Mus musculus Autophagy-related protein 2 homolog A (Atg2a) [Q6P4T0]

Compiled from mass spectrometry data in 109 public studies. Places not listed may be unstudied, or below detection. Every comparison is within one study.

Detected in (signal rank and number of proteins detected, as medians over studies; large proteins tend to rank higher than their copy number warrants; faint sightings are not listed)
* fetal liver HSPCs; #1100 of 3800 (1 study)
* oocytes; #1600 of 3700 (3 studies, 1000 to 3900)
* reticulocytes; #1200 of 2000 (1 study)
* late 1-cell embryo; #2000 of 5200 (2 studies)
* MII oocytes; #2100 of 5200 (2 studies, 2000 to 2100)
* late 2-cell embryo; #2200 of 5200 (2 studies)
* IMG microglial cells; #2900 of 7700 (2 studies, 1600 to 4300)
* full-grown oocytes; #2100 of 3800 (2 studies, 1500 to 2600)
* colon epithelial cells; #2900 of 7700 (1 study)
* MIN6 cells; #3100 of 8300 (1 study)
* blastocyst; #2400 of 5100 (2 studies, 2300 to 2600)
* activated B cells; #3200 of 7800 (2 studies, 2800 to 3700)
* striatum; #3400 of 8800 (1 study)
* B cells; #3100 of 7000 (2 studies, 2700 to 3500)
* iKras PDAC cells; #2700 of 5100 (1 study)
* cerebral cortex; #3400 of 7900 (2 studies, 2600 to 4200)
* testis; #3000 of 5800 (2 studies, 2100 to 4000)
* hippocampus; #3300 of 6700 (5 studies, 1700 to 4600)
* primary neurons; #3900 of 9200 (1 study)
* embryonic stem cells; #3100 of 5700 (10 studies, middle half 2100 to 3500)
* activated CD4+ T cells; #2800 of 4600 (2 studies, 2500 to 3100)
* brain; #3200 of 6000 (5 studies, 1700 to 4300)
* cortical neurons; #4000 of 8600 (1 study)
* frontal cortex; #3200 of 5400 (2 studies, 2200 to 4200)
* liver; #3600 of 6500 (19 studies, middle half 2900 to 4100)
* thalamus; #4200 of 8800 (1 study)
* NIH-3T3 cells; #3400 of 5700 (1 study)
* hepatocytes; #4000 of 7700 (2 studies, 3000 to 5000)
* ML-1 cells; #3900 of 7000 (1 study)
* MutuDC cells; #3800 of 6400 (1 study)
* Th2 cells; #4100 of 7200 (2 studies, 4000 to 4100)
* kidney; #4500 of 8700 (2 studies)
* ileum; #3900 of 6100 (1 study)
* immortalized bone marrow-derived macrophages; #3500 of 5100 (1 study)
* embryonic fibroblasts; #4400 of 7700 (3 studies, 2600 to 4900)
* mini-oocytes; #3900 of 6000 (1 study)
* glomeruli; #5000 of 9700 (1 study)
* bone marrow-derived macrophages; #4600 of 8000 (2 studies, 3800 to 5300)
* MH22a cells; #4100 of 6300 (1 study)
* brown adipose tissue; #4600 of 7900 (1 study)
* B16-F10 cells; #4400 of 7400 (1 study)
* proximal colon; #4100 of 5900 (1 study)
* jejunum; #4700 of 7600 (2 studies, 3500 to 5800)
* distal colon; #4100 of 6000 (1 study)
* BV-2 cells; #4800 of 8100 (1 study)
* blood progenitor cells; #4900 of 8300 (1 study)
* lung; #4500 of 6800 (2 studies, 2200 to 6800)
* hippocampal neurons; #4900 of 8000 (1 study)
* spermatogonia; #4800 of 7300 (1 study)
* spinal cord macrophages; #5200 of 8400 (1 study)
* T cells; #4900 of 7400 (1 study)
* spleen; #5400 of 8600 (3 studies, 2700 to 6000)
* gonadal white adipocytes; #5300 of 7600 (1 study)
* hepatoma cells; #5700 of 8600 (1 study)
* visceral adipose tissue; #5700 of 8700 (1 study)
* subcutaneous adipose tissue; #5800 of 8700 (1 study)
* dorsal root ganglion; #5900 of 8800 (2 studies, 5400 to 6400)
* kidney glomerulus; #6100 of 8800 (1 study)

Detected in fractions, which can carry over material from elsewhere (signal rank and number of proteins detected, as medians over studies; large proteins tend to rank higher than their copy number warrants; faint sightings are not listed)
* cerebral cortex, synaptoneurosomes; #2500 of 8600 (1 study)

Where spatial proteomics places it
* cytoplasm (UniProt gives preautophagosomal structure membrane and lipid droplet); liver

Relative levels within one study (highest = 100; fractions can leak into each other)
* blastocyst 100, late 1-cell embryo 99, MII oocytes 92, late 2-cell embryo 83, down to 8-cell embryo 45

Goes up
* Foxk1 knockout vs wild type, CD3/CD28 stimulation for 24 h [CD8+ T cells from wild-type mice]: 1.5× (n=4)
* 24 h of epiblast-like cell induction vs untreated [mouse embryonic stem cells (E14TG2a) differentiated towards epiblast-like cells]: 2.2× (n=4)
* Mycobacterium tuberculosis infection (MOI 5, 24 h) vs uninfected [J774.2 mouse macrophage cells]: 2× (n=3)
* hepatocyte-specific Atg7 knockout vs control [cytoplasmic fraction of livers from 3-month-old C57BL/6 mice]: 2.4×
* hepatocyte Atg7 knockout with p62 S351A vs control [cytoplasmic fraction of livers from 3-month-old C57BL/6 mice]: 1.8×
* beta-cell Vps41 knockout vs floxed control [pancreatic islets of female mice]: 3.7× (n=3)

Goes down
* 8-cell embryo vs 4-cell embryo [mouse oocytes and preimplantation embryos]: 1.6× (n=3)
* anti-CD40 (40 h) vs naive [B cells purified from lymph nodes of adult C57BL/6 mice]: 1.6× (n=3)
* anti-IgM (40 h) vs naive [B cells purified from lymph nodes of adult C57BL/6 mice]: 2.5× (n=3)
* anti-IgM + anti-CD40 (40 h) vs naive [B cells purified from lymph nodes of adult C57BL/6 mice]: 2.5× (n=3)
* anti-IgM + anti-CD40 + IL-4 (40 h) vs naive [B cells purified from lymph nodes of adult C57BL/6 mice]: 2.5× (n=3)
* anti-IgM + IL-4 (40 h) vs naive [B cells purified from lymph nodes of adult C57BL/6 mice]: 1.8× (n=3)
* blastocyst vs full-grown oocyte [blastocysts from C57BL/6J female x PWK/PhJ male mice, cultured in vitro from 8-cell embryos vs full-grown oocytes of C57BL/6J female mice]: 2.8× (n=2)
* CYLD-deficient vs wild-type, day 4 of reprogramming [mouse embryonic fibroblasts and early iPSC colonies during reprogramming with Yamanaka factors]: 2.7× (n=3)
* 96 h vs 0 h [mouse embryonic stem cell-derived gastruloids]: quantified only in 0 h (n=3)
* 120 h vs 0 h [mouse embryonic stem cell-derived gastruloids]: quantified only in 0 h (n=3)
* low arginine vs normal arginine medium, both with GCN2iB [mouse MBEC4 brain microvascular endothelial cells]: 1.6× (n=3)
* 4F mini-oocytes (day 21) vs in vivo fully grown oocytes [oocyte-like cells (mini-oocytes) induced in culture from mouse embryonic stem cells vs fully grown oocytes collected from ovaries of mice]: 2.1× (n=3)
* 8F mini-oocytes (day 21) vs in vivo fully grown oocytes [oocyte-like cells (mini-oocytes) induced in culture from mouse embryonic stem cells vs fully grown oocytes collected from ovaries of mice]: 2× (n=3)
* 24 h 2D culture of primary hepatocytes vs whole liver [primary hepatocytes isolated from liver of adult male C57BL/6NTac mice and 2D-cultured vs liver of adult male C57BL/6NTac mice]: 15× (n=8)
* early diplotene vs late pachytene spermatocytes [sorted male germ cells from mouse testis]: 1.7× (n=3)

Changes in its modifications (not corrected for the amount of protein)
* S1246 phosphorylation (Q6P4T0): insulin (100 nM, 10 min) vs no insulin, in control cells [mouse 3T3-L1 adipocytes differentiated in culture]: 3.5× higher (n=6)
* S1246 phosphorylation (Q6P4T0): insulin (100 nM, 10 min) vs no insulin, in dexamethasone-treated cells [mouse 3T3-L1 adipocytes differentiated in culture]: quantified only in dex insulin (n=4)
* S1433 phosphorylation (Q6P4T0): 4OHT induction of cRAF-ErT2 (2 h) vs non-induced, both with DMSO [Erk1-knockout, Erk2-null mouse embryonic stem cells expressing analogue-sensitive Erk2 Q103A and inducible cRAF-ErT2]: 1.4× lower (n=3)
* S1433 phosphorylation (Q6P4T0): pilocarpine-induced status epilepticus vs mock treatment, both 4 h after, diazepam given to both [hippocampus of adult male C57BL/6N mice]: 1.6× lower (n=4)
* S725 and/or T726 phosphorylation (Q6P4T0): pilocarpine-induced status epilepticus vs mock treatment, both 24 h after, diazepam given to both [hippocampus of adult male C57BL/6N mice]: 1.4× higher (n=4)
* S761 phosphorylation (Q6P4T0): human ULK1 re-expression vs vector control, both starved in HBSS [ULK1/ULK2 double knockout mouse embryonic fibroblasts]: 7× higher (n=5)